**Purine nucleoside phosphorylase (CG31115), Drosophila melanogaster**

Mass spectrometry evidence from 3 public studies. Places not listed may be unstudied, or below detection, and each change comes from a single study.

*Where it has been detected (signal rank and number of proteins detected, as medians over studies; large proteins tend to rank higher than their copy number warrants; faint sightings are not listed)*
testis — rank 1400 of 5700 (1 study)
female reproductive tract — rank 1100 of 1700 (1 study)

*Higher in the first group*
fat body of third instar Drosophila melanogaster larvae; POLγ exonuclease-deficient mtDNA mutator vs tamas wild-type control: 2× (n=4)